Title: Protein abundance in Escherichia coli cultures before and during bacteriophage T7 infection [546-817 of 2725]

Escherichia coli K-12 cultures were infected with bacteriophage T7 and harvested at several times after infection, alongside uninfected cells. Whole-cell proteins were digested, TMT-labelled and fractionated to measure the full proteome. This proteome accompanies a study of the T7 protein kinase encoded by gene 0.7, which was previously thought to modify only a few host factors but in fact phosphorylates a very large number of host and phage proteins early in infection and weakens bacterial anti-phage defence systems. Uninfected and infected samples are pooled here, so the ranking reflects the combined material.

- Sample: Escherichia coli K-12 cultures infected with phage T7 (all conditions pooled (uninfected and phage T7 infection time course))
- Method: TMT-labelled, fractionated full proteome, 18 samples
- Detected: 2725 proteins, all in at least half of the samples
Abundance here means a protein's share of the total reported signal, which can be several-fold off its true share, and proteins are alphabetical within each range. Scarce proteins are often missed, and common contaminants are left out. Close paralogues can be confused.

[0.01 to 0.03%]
19; 4; aas; acnA; add; ade; alaA; arcB; argG; aroA; aroB; artI; asd; asnB; atpC; bamB; bamC; bioA; bioB; coaA.
coaBC; corC; cpoB; cpxR; creA; cysB; dacC; dadA; dapB; dcp; dcrB; ddlB; def; dhaK; dnaE; dnaX; dps; dsbC; dsdA; dusA.
dut; eco; erpA; evgA; exuR; fadR; fdx; fecB; fepA; flu; fnr; folC; folE; folP; folX; frdA; fre; frsA; ftnA; ftsI.
fumC; galE; galK; galM; galT; gatA; gatC; gatD; gcvT; gdhA; ghrB; glcG; glgC; glnB; glnE; glnQ; gloA; glpA; glpC; glpX.
gnsA; gnsB; gpt; grxB; grxC; grxD; gshB; gss; hemC; hflX; hha; hinT; hmp; hsdR; hsdS; hxpB; iadA; ibaG; ilvB; ilvD.
iscA; ispB; ispH; ivy; kdgR; kdsB; ldhA; lepB; lexA; lpoA; lptB; lpxD; luxS; maeA; malQ; malT; manA; manZ; mdaB; mdoD.
menB; metH; metQ; minE; mlaD; mnmA; moaB; moaC; mrcA; mrcB; mrdA; mreC; mtnN; mukE; murC; murD; murF; murQ; nadC; nagA.
nagZ; nanE; nanK; narG; narP; nfsA; nirB; nmpC; ompT; osmY; oxyR; pdxJ; pflA; pheA; phoU; pncB; ppiA; ppk; ppnN; ppsA.
prmA; proV; psd; pstB; pstS; pth; ptsN; purC; purH; purL; purR; purU; pyrD; queA; rapZ; rarA; rbsK; rcsD; relA; rep.
rfbC; ribA; ribC; ribE; rlhA; rlmE; rlmG; rlmI; rlmM; rluF; rnc; rnd; rng; rpe; rph; rseP; rsfS; rsmB; rsmH; rsmI.
rsuA; selB; seqA; serB; solA; speD; spoT; talA; tamB; tcyJ; tdcE; thrC; thyA; tldD; tmk; tolQ; trhO; trmJ; truB; tyrB.
tyrR; ubiB; ubiG; ucpA; ushA; uspA; uvrA; uvrB; uvrD; uxuB; waaJ; waaU; wecC; yaaA; yadG; yajG; ybcJ; ybiS; ycaO; ycbZ.
yccX; yceD; yceH; ydhQ; yeaD; yejK; yfcD; yfdH; yffS; yfgD; yfhM; yfiF; yggL; ygiC; ygiM; ygiN; yhaM; yheS; yhhX; yhjJ.
yidC; yihD; yihI; yjaG; yjdM; yoaB; yqhD; yqjC; yqjD; zapD; zapG; zntA.